Pseudomonas aeruginosa L-ornithine N(5)-monooxygenase (pvdA)

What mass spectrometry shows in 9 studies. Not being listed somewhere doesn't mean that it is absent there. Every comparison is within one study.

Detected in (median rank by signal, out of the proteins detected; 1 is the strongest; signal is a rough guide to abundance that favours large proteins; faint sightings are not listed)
• intracellular in epithelial cells (Pseudomonas aeruginosa with Homo sapiens) [no. 360 of 4200 (1 study)]
• cultured cells [no. 1000 of 2900 (8 studies, middle half 410 to 1500)]
• cultured cells (Pseudomonas aeruginosa with Pseudomonas phage phiKZ) [no. 2000 of 3300 (1 study)]

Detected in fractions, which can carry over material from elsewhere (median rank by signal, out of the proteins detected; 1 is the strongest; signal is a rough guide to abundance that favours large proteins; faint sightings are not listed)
• cultured cells, membranes [no. 920 of 3600 (1 study)]

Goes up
• nutrient-replete growth vs 48 h nitrogen starvation, in Pseudomonas aeruginosa UCBPP-PA14 cells in MOPS minimal medium: 110× (n=4)

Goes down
• phiKZ infection (5 min) vs uninfected, without Juk, in Pseudomonas aeruginosa cells grown in culture: 1.8× (n=3)
• 24 h carbon starvation (after nitrogen starvation) vs 48 h nitrogen starvation, in Pseudomonas aeruginosa UCBPP-PA14 cells in MOPS minimal medium: 6.5× (n=4)